## FA 26:5

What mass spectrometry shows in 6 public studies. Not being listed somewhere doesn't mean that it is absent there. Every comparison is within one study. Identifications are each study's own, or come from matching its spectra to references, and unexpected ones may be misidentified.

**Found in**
* blood plasma (Homo sapiens)  1 study
* A549 cells (Homo sapiens)  1 study
* A549 cells (Homo sapiens with Rickettsia parkeri)  1 study
* adrenal gland (Mus musculus)  1 study
* kidney (Mus musculus)  1 study
* liver (Mus musculus)  1 study
* testis (Mus musculus)  1 study
* epididymal adipose tissue (Mus musculus)  1 study
* basal ganglia (Mus musculus)  1 study
* cerebellum (Mus musculus)  1 study
* cerebral cortex (Mus musculus)  1 study
* hippocampus (Mus musculus)  1 study
* medulla (Mus musculus)  1 study
* midbrain (Mus musculus)  1 study
* olfactory bulb (Mus musculus)  1 study
* pons (Mus musculus)  1 study
* extensor digitorum longus muscle (Mus musculus)  1 study
* soleus muscle (Mus musculus)  1 study
* blood serum (Mus musculus)  1 study

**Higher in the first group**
* liver of 8-10 week old male C57BL/6J mice | Fads2 knockout vs wild type | 3.6× (n=3)